== PF3D7_1345400, Uncharacterized protein, Plasmodium falciparum [A0A5K1K9F6] ==

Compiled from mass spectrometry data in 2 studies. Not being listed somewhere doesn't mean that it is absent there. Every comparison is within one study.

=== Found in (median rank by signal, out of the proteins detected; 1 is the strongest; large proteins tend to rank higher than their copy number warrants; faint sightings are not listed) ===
- cultured cells; #1900 of 3800 (2 studies, 1600 to 2100)
- gametocytes; #2900 of 4700 (1 study)

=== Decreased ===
- GID1 knockout vs wild type [Plasmodium falciparum parasites in cultured human red blood cells, whole cell lysate]: 2.1x (n=5)
- GID2 knockout vs wild type [Plasmodium falciparum parasites in cultured human red blood cells, whole cell lysate]: 2.2x (n=5)
- DPL deletion vs wild type, day 6 [Plasmodium falciparum IGP2 gametocytes in cultured human red blood cells]: 1.6x (n=4)
- DPL deletion vs wild type, day 9 [Plasmodium falciparum IGP2 gametocytes in cultured human red blood cells]: 2.8x (n=4)
- DPL deletion vs wild type, day 12 [Plasmodium falciparum IGP2 gametocytes in cultured human red blood cells]: 5.6x (n=4)